## TFB1M (rRNA adenine N(6)-methyltransferase), Chlorocebus sabaeus [A0A0D9RLD7]

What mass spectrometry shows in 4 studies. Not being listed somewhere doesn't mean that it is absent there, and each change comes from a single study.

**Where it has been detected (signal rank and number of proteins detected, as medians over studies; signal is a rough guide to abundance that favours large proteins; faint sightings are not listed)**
COS-7 cells; #2800 of 7900 (1 study)
Vero E6 cells (Chlorocebus sabaeus with Severe acute respiratory syndrome coronavirus 2); #2200 of 4400 (3 studies, 1500 to 4200)
Vero E6 cells; #2700 of 5100 (2 studies, 1200 to 4300)